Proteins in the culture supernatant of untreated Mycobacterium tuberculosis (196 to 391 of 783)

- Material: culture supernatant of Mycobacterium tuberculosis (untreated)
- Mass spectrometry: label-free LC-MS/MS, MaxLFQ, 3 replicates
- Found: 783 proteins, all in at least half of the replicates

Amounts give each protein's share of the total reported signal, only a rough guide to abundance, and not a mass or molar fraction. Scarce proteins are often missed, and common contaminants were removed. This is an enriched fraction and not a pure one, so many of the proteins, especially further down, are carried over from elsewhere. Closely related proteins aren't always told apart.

Rank	Symbol	Name	Amount (%)	Detected in
196	rne	Ribonuclease E	0.11	3/3
197	Rv0044c	Possible oxidoreductase	0.11	3/3
198	Rv2258c	S-adenosylmethionine-dependent methyltransferase Rv2258c	0.1	3/3
199	Rv0281	Putative S-adenosyl-L-methionine-dependent methyltransferase Rv0281	0.1	3/3
200	mhuD	Heme oxygenase (mycobilin-producing)	0.1	3/3
201	proC	Pyrroline-5-carboxylate reductase	0.1	3/3
202	trpA	Tryptophan synthase alpha chain	0.1	3/3
203	bpa	Bacterial proteasome activator	0.1	3/3
204	fadE5	Broad-specificity linear acyl-CoA dehydrogenase FadE5	0.1	3/3
205	pdtaR	Transcriptional regulatory protein PdtaR	0.099	3/3
206	Rv3196A	Unknown protein	0.099	3/3
207	moaB2		0.099	3/3
208	mas	Probable multifunctional mycocerosic acid synthase membrane-associated Mas	0.099	3/3
209	fadB2	3-hydroxybutyryl-CoA dehydrogenase	0.098	3/3
210	korB	2-oxoglutarate oxidoreductase subunit KorB	0.097	3/3
211	purL	Phosphoribosylformylglycinamidine synthase subunit PurL	0.096	3/3
212	Rv0108c	Hypothetical protein	0.096	3/3
213	mtcA2	Carbonic anhydrase 2	0.096	3/3
214	khpA	RNA-binding protein KhpA	0.096	3/3
215	clpP2	ATP-dependent Clp protease proteolytic subunit 2	0.096	3/3
216	trpB	Tryptophan synthase beta chain	0.096	3/3
217	espG5	ESX-5 secretion-associated protein EspG5	0.095	3/3
218	rpsA	Small ribosomal subunit protein bS1	0.094	3/3
219	manB	Mannose-1-phosphate guanylyltransferase	0.091	3/3
220	mtb12	Low molecular weight antigen MTB12	0.09	3/3
221	mscR	S-nitrosomycothiol reductase MscR	0.09	3/3
222	Rv3269	Conserved protein	0.09	3/3
223	ilvE	Branched-chain-amino-acid aminotransferase	0.089	3/3
224	thiC	Phosphomethylpyrimidine synthase	0.089	3/3
225	prfB	Peptide chain release factor 2	0.088	3/3
226	Rv3400	Beta-phosphoglucomutase	0.088	3/3
227	mak	Maltokinase	0.088	3/3
228	Rv2895c	Uncharacterized protein Rv2895c	0.087	3/3
229	fadA4	Probable acetyl-CoA acetyltransferase	0.087	3/3
230	Rv0148	Putative short-chain type dehydrogenase/reductase Rv0148	0.086	3/3
231	nadA	Quinolinate synthase	0.086	3/3
232	mmpR5	HTH-type transcriptional regulator MmpR5	0.086	3/3
233	guaA	GMP synthase [glutamine-hydrolyzing]	0.084	3/3
234	mabA	3-oxoacyl-[acyl-carrier-protein] reductase MabA	0.083	3/3
235	purK	N5-carboxyaminoimidazole ribonucleotide synthase	0.083	3/3
236	Rv1856c	Putative oxidoreductase Rv1856c	0.083	3/3
237	hemL	Glutamate-1-semialdehyde 2,1-aminomutase	0.082	3/3
238	Rv0688	Putative ferredoxin reductase	0.082	3/3
239	Rv0120c	Elongation factor G-like protein	0.081	3/3
240	fadE4	Probable acyl-CoA dehydrogenase FadE4	0.08	3/3
241	ald	Alanine dehydrogenase	0.079	3/3
242	asd	Aspartate-semialdehyde dehydrogenase	0.079	3/3
243	Rv3718c	Conserved protein	0.079	3/3
244	ahpE	Alkyl hydroperoxide reductase E	0.079	3/3
245	ino1	Inositol-3-phosphate synthase	0.078	3/3
246	espD	ESX-1 secretion-associated protein EspD	0.078	3/3
247	Rv3224	Possible iron-regulated short-chain dehydrogenase/reductase	0.078	3/3
248	msl3	Mycolipanoate synthase	0.078	3/3
249	menB	1,4-dihydroxy-2-naphthoyl-CoA synthase	0.078	3/3
250	fadB4	Probable NADPH quinone oxidoreductase FadB4 (NADPH:quinone reductase) (zeta-crystallin)	0.077	3/3
251	Rv1869c	Probable reductase	0.077	3/3
252	proA	Gamma-glutamyl phosphate reductase	0.077	3/3
253	glnA2	Glutamine synthetase	0.076	3/3
254	Rv0500A	Putative DNA-binding protein Rv0500A	0.075	3/3
255	Rv2708c	Conserved hypothetical protein	0.075	3/3
256	gpmA	2,3-bisphosphoglycerate-dependent phosphoglycerate mutase	0.075	3/3
257	pntAa	Probable NAD(P) transhydrogenase (subunit alpha) PntAa [first part	0.074	3/3
258	gabD1	Succinate-semialdehyde dehydrogenase [NADP(+)] 1	0.074	3/3
259	moxR1	Chaperone MoxR1	0.074	3/3
260	Rv3169	Conserved protein	0.073	3/3
261	guaB1	GMP reductase	0.073	3/3
262	trpC	Indole-3-glycerol phosphate synthase	0.072	3/3
263	fadD21	Putative fatty-acid--CoA ligase FadD21	0.072	3/3
264	dcd	dCTP deaminase, dUMP-forming	0.071	3/3
265	dapD	2,3,4,5-tetrahydropyridine-2,6-dicarboxylate N-succinyltransferase	0.071	3/3
266	Rv0466	Conserved protein	0.07	3/3
267	lpqL	Probable lipoprotein aminopeptidase LpqL	0.07	3/3
268	metB	Cystathionine gamma-synthase	0.07	3/3
269	cbs	Probable cystathionine beta-synthase Rv1077	0.07	3/3
270	Rv0272c	Unknown protein	0.07	3/3
271	hns	Histone-like protein Rv3852	0.07	3/3
272	Rv2315c	Conserved protein	0.07	3/3
273	ask	Aspartokinase	0.07	3/3
274	ettA	Energy-dependent translational throttle protein EttA	0.07	3/3
275	Rv0443	Conserved protein	0.069	3/3
276	Rv2731	Conserved alanine and arginine rich protein	0.069	3/3
277	mshC	L-cysteine:1D-myo-inositol 2-amino-2-deoxy-alpha-D-glucopyranoside ligase	0.068	2/3
278	Rv3131	Putative NAD(P)H nitroreductase Rv3131	0.068	3/3
279	php	Phosphotriesterase homology protein	0.068	3/3
280	Rv0576	Probable transcriptional regulatory protein (possibly ArsR-family)	0.068	3/3
281	purH	Bifunctional purine biosynthesis protein PurH	0.068	3/3
282	trxB	Thioredoxin reductase	0.067	3/3
283	leuA	2-isopropylmalate synthase	0.067	3/3
284	ilvD	Dihydroxy-acid dehydratase	0.067	3/3
285	rmlC	dTDP-4-dehydrorhamnose 3,5-epimerase	0.067	3/3
286	cspB	Probable cold shock-like protein B CspB	0.067	3/3
287	cgoX	Coproporphyrinogen III oxidase	0.067	3/3
288	dhmA1	Haloalkane dehalogenase 1	0.067	3/3
289	folD	Bifunctional protein FolD	0.067	3/3
290	Rv2466c	Thioredoxin-like reductase Rv2466c	0.066	3/3
291	Rv0831c	Conserved protein	0.066	3/3
292	Rv0223c	Probable aldehyde dehydrogenase	0.066	2/3
293	pgi	Glucose-6-phosphate isomerase	0.066	3/3
294	Rv0898c	Uncharacterized protein Rv0898c	0.066	3/3
295	thrC	Threonine synthase	0.065	3/3
296	rbpA	RNA polymerase-binding protein RbpA	0.065	3/3
297	mtrA	DNA-binding response regulator MtrA	0.065	3/3
298	htpG	Chaperone protein HtpG	0.065	3/3
299	crp	CRP-like cAMP-activated global transcriptional regulator	0.064	3/3
300	Rv1627c	Probable nonspecific lipid-transfer protein	0.064	3/3
301	glyQS	Glycine--tRNA ligase	0.064	3/3
302	espB	ESX-1 secretion-associated protein EspB	0.064	3/3
303	korA	2-oxoglutarate oxidoreductase subunit KorA	0.064	3/3
304	Rv2061c	Conserved protein	0.064	2/3
305	Rv1159A	Putative pterin-4-alpha-carbinolamine dehydratase	0.064	3/3
306	cut7	Carboxylesterase Culp1	0.063	2/3
307	fadE23	Probable acyl-CoA dehydrogenase FadE23	0.063	3/3
308	Rv3788	Uncharacterized protein Rv3788	0.063	3/3
309	Rv3678c	Conserved protein	0.062	3/3
310	hsaA	Flavin-dependent monooxygenase, oxygenase subunit HsaA	0.062	3/3
311	echA5	Probable enoyl-CoA hydratase EchA5 (enoyl hydrase) (unsaturated acyl-CoA hydratase) (crotonase)	0.062	3/3
312	Rv0248c	Probable succinate dehydrogenase [iron-sulfur subunit] (succinic dehydrogenase)	0.062	3/3
313	ribE	Riboflavin synthase	0.061	3/3
314	esxJ	ESAT-6-like protein EsxJ	0.061	3/3
315	Rv0484c	Uncharacterized oxidoreductase Rv0484c	0.061	3/3
316	rplK	Large ribosomal subunit protein uL11	0.06	3/3
317	mmsA	Probable methylmalonate-semialdehyde dehydrogenase MmsA (methylmalonic acid semialdehyde dehydrogenase) (MMSDH)	0.06	3/3
318	rpsB	Small ribosomal subunit protein uS2	0.06	3/3
319	Rv1919c	Conserved protein	0.06	3/3
320	Rv1813c	Uncharacterized protein Rv1813c	0.06	3/3
321	hom	Homoserine dehydrogenase	0.059	3/3
322	fgd1	F420-dependent glucose-6-phosphate dehydrogenase	0.059	3/3
323	xthA	Probable exodeoxyribonuclease III protein XthA (exonuclease III) (EXO III) (AP endonuclease VI)	0.059	3/3
324	fadE2	Probable acyl-CoA dehydrogenase FadE2	0.058	3/3
325	Rv2161c	Conserved protein	0.058	3/3
326	rpsJ	Small ribosomal subunit protein uS10	0.058	3/3
327	lpqH	Lipoprotein LpqH	0.058	2/3
328	fbpB	Diacylglycerol acyltransferase/mycolyltransferase Ag85B	0.057	3/3
329	lldD	Putative L-lactate dehydrogenase	0.057	3/3
330	atpFH	ATP synthase subunit b-delta	0.057	3/3
331	echA1	Probable enoyl-CoA hydratase EchA1 (enoyl hydrase) (unsaturated acyl-CoA hydratase) (crotonase)	0.057	3/3
332	Rv3160c	Possible transcriptional regulatory protein (probably TetR-family)	0.057	2/3
333	Rv1533	Putative monooxygenase Rv1533	0.057	3/3
334	Rv0390	Conserved protein	0.057	3/3
335	infA	Translation initiation factor IF-1	0.056	3/3
336	pcd	Probable piperideine-6-carboxilic acid dehydrogenase Pcd (piperideine-6-carboxylate dehydrogenase)	0.056	3/3
337	fadD25	Putative fatty-acid--CoA ligase fadD25	0.055	3/3
338	mtr	Mycothione reductase	0.055	3/3
339	valS	Valine--tRNA ligase	0.055	3/3
340	Rv3292	2-oxoadipate dioxygenase/decarboxylase	0.055	3/3
341	Rv1855c	Possible oxidoreductase	0.055	3/3
342	ceoB	TRK system potassium uptake protein CeoB	0.055	3/3
343	echA9	Possible enoyl-CoA hydratase EchA9 (enoyl hydrase) (unsaturated acyl-CoA hydratase) (crotonase)	0.054	3/3
344	Rv0811c	Conserved protein	0.054	3/3
345	purQ	Phosphoribosylformylglycinamidine synthase subunit PurQ	0.054	3/3
346	accD4	Biotin-dependent long chain acyl-coenzyme A carboxylase beta4 subunit	0.053	3/3
347	Rv1220c	Probable O-methyltransferase Rv1220c	0.053	3/3
348	pup	Prokaryotic ubiquitin-like protein Pup	0.053	3/3
349	Rv1178	Probable aminotransferase Rv1178	0.053	3/3
350	rpsF	Small ribosomal subunit protein bS6	0.053	3/3
351	rpsE	Small ribosomal subunit protein uS5	0.052	3/3
352	pheT	Phenylalanine--tRNA ligase beta subunit	0.052	3/3
353	Rv1324	Uncharacterized protein Rv1324	0.052	3/3
354	thrS	Threonine--tRNA ligase	0.052	3/3
355	Rv3920c	Conserved protein similar to jag protein	0.052	3/3
356	infC	Translation initiation factor IF-3	0.052	3/3
357	cysS	Cysteine--tRNA ligase	0.051	3/3
358	trpE	Anthranilate synthase component 1	0.051	3/3
359	ltp1	Probable lipid-transfer protein Ltp1	0.051	3/3
360	fadE15	Probable acyl-CoA dehydrogenase FadE15	0.051	3/3
361	guaB3	Uncharacterized oxidoreductase Rv3410c	0.051	3/3
362	espA	ESX-1 secretion-associated protein EspA	0.051	3/3
363	Rv3688c	Conserved protein	0.051	3/3
364	sir	Sulfite reductase [ferredoxin]	0.05	3/3
365	gatC	Glutamyl-tRNA(Gln) amidotransferase subunit C	0.05	2/3
366	Rv3046c	Conserved protein	0.05	3/3
367	espH	ESX-1 secretion-associated protein EspH	0.05	2/3
368	infB	Translation initiation factor IF-2	0.05	3/3
369	hisD	Histidinol dehydrogenase	0.05	3/3
370	Rv3401	Uncharacterized glycosyl hydrolase Rv3401	0.049	3/3
371	Rv0731c	Putative S-adenosyl-L-methionine-dependent methyltransferase Rv0731c	0.049	3/3
372	glmS	Glutamine--fructose-6-phosphate aminotransferase [isomerizing]	0.049	3/3
373	pepA	Probable serine protease PepA (serine proteinase) (MTB32A)	0.048	3/3
374	Rv0738	Uncharacterized protein Rv0738	0.048	2/3
375	zmp1	Probable zinc metalloprotease Zmp1	0.048	3/3
376	Rv3463	Conserved protein	0.047	3/3
377	pknD	Serine/threonine-protein kinase PknD	0.047	3/3
378	rpsD	Small ribosomal subunit protein uS4	0.047	2/3
379	Rv3520c	Putative coenzyme F420-dependent oxidoreductase Rv3520c	0.046	3/3
380	csoR	Copper-sensing transcriptional repressor CsoR	0.046	3/3
381	Rv1056	Conserved protein	0.046	3/3
382	Rv3528c	Unknown protein	0.046	3/3
383	end	Probable endonuclease 4	0.046	3/3
384	proS	Proline--tRNA ligase	0.045	3/3
385	fadD2	Probable fatty-acid-CoA ligase FadD2 (fatty-acid-CoA synthetase) (fatty-acid-CoA synthase)	0.045	3/3
386	Rv3699	Conserved protein	0.045	3/3
387	mec	CysO-cysteine peptidase	0.045	3/3
388	car	Carboxylic acid reductase	0.045	3/3
389	leuS	Leucine--tRNA ligase	0.045	3/3
390	serS	Serine--tRNA ligase	0.045	3/3
391	lexA	LexA repressor	0.045	3/3